# YPR172W, Pyridoxamine 5'-phosphate oxidase homolog, Saccharomyces cerevisiae

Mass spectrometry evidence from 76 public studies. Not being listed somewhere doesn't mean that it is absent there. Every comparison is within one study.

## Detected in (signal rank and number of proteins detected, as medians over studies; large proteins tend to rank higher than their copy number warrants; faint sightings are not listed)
cultured cells	#1200 of 3200 (68 studies, middle half 960 to 1600)
colonies	#1100 of 2500 (1 study)
meiotic cells	#1200 of 2600 (1 study)

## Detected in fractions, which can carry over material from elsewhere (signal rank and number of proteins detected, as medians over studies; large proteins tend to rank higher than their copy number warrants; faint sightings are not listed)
cultured cells, nucleus	#970 of 3300 (1 study)

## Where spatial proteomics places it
cytosol	yeast cells

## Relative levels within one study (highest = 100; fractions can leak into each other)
fractions of cultured cells: whole 100, ER membranes, Rtn1 immunoisolation 42, carbonate-washed membranes 35, crude membranes 24
fractions of cultured cells: cytosol 100, 3,000 g pellet 25, 1,000 g pellet 19, 24,000 g pellet 18, down to 78,000 g pellet 8

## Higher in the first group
NatA knockout vs wild type, both grown on glycerol [BY4741 yeast cells]: 1.8x (n=3)
42 °C for 30 min vs 25 °C, Hsf1-depleted Msn2/4-deleted cells [Saccharomyces cerevisiae anchor-away strain cells]: quantified only in Mutant 42C (n=3)
spe1 deletion vs wild type, both under 6 h nitrogen starvation [Saccharomyces cerevisiae BY4741 yeast cells]: 2.8x (n=4)
desiccated and rehydrated soluble fraction vs total lysate [clarified lysate of Saccharomyces cerevisiae BY4742 cells from log-phase culture]: 1.7x (n=3)
8 mM DTT (2 h) vs untreated [whole-cell homogenate of Saccharomyces cerevisiae (strain SSY122) cells grown in SCD medium]: 1.6x (n=3)

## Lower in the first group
42 °C for 60 min vs 25 °C, Hsf1-depleted Msn2/4-deleted cells [Saccharomyces cerevisiae cells]: 1.8x (n=3)
Hsf1 depletion with Msn2/Msn4 deletion vs wild type, at 42 °C for 60 min [Saccharomyces cerevisiae cells]: 3.1x (n=3)
strain YSy764 vs wild-type BY4741, both in SC medium [Saccharomyces cerevisiae cells]: 3.1x (n=3)
strain YSy764 vs wild-type BY4741, both in SCG medium [Saccharomyces cerevisiae cells]: 1.7x (n=3)

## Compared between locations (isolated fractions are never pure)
Elo3-isolated ER membranes vs whole cell lysate [Saccharomyces cerevisiae cells expressing Elo3 bait grown in SCD complete medium]: 2.5x lower (n=3)
Rtn1-isolated ER membranes vs whole cell lysate [Saccharomyces cerevisiae cells expressing Rtn1 bait grown in SCD complete medium]: 2.3x lower (n=3)

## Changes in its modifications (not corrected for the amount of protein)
S106 phosphorylation (Q06608): rapamycin for 1 h vs untreated, in npr1 deletion cells [Saccharomyces cerevisiae cells grown in synthetic dextrose complete medium]: 3.9x higher (n=3)
S97 phosphorylation (Q06608): nitrogen starvation vs exponential growth, wild type [Saccharomyces cerevisiae wild-type cells grown in synthetic dextrose complete medium]: 1.9x higher (n=6)
S99 phosphorylation (Q06608): rapamycin for 1 h vs untreated, in npr1 deletion cells [Saccharomyces cerevisiae cells grown in synthetic dextrose complete medium]: 2.6x higher (n=3)
S99 phosphorylation (Q06608): 8 days of starvation vs exponential growth, both untreated [Saccharomyces cerevisiae cells grown in SD medium]: 19x higher (n=3)
S99 phosphorylation (Q06608): heat shock vs exponential growth, both untreated [Saccharomyces cerevisiae cells grown in SD medium]: 2.9x higher (n=3)
S99 phosphorylation (Q06608): nitrogen starvation vs exponential growth, wild type [Saccharomyces cerevisiae wild-type cells grown in synthetic dextrose complete medium]: 2.8x higher (n=6)
S99 phosphorylation (Q06608): starvation vs exponential growth [Saccharomyces cerevisiae BY4741 cells]: 17x higher (n=2)
T101 phosphorylation (Q06608): rapamycin for 1 h vs untreated, in npr1 deletion cells [Saccharomyces cerevisiae cells grown in synthetic dextrose complete medium]: 2.4x higher (n=3)
T101 phosphorylation (Q06608): PKA inhibitor vs untreated, in exponential growth [Saccharomyces cerevisiae cells grown in SD medium]: 3.3x higher (n=3)
T101 phosphorylation (Q06608): 8 days of starvation vs exponential growth, both untreated [Saccharomyces cerevisiae cells grown in SD medium]: 80x higher (n=3)
T101 phosphorylation (Q06608): heat shock vs exponential growth, both untreated [Saccharomyces cerevisiae cells grown in SD medium]: 2.4x higher (n=3)
T101 phosphorylation (Q06608): starvation vs exponential growth [Saccharomyces cerevisiae BY4741 cells]: 29x higher (n=2)
T103 phosphorylation (Q06608): rapamycin for 1 h vs untreated, in npr1 deletion cells [Saccharomyces cerevisiae cells grown in synthetic dextrose complete medium]: 3.2x higher (n=3)
T103 phosphorylation (Q06608): 8 days of starvation vs exponential growth, both untreated [Saccharomyces cerevisiae cells grown in SD medium]: 22x higher (n=3)
T103 phosphorylation (Q06608): heat shock vs exponential growth, both untreated [Saccharomyces cerevisiae cells grown in SD medium]: 2.9x higher (n=3)
T103 phosphorylation (Q06608): nitrogen starvation vs exponential growth, wild type [Saccharomyces cerevisiae wild-type cells grown in synthetic dextrose complete medium]: 2.1x higher (n=6)
T103 phosphorylation (Q06608): starvation vs exponential growth [Saccharomyces cerevisiae BY4741 cells]: 17x higher (n=2)